**Oryza sativa OsJ_22874 (Peroxidase)**

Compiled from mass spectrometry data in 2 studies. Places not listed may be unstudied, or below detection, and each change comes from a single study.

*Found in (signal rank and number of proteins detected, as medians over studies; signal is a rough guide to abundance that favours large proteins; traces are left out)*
• seed	no. 2900 of 6000 (1 study)
• leaf	no. 4500 of 7500 (1 study)

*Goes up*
• leaves of two-week-old hydroponically grown rice plants; 150 mM NaCl (12 h) vs untreated: 1.8x (n=3)

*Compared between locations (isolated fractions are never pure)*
• Oryza sativa; seed vs leaf: 2.4x higher (n=3)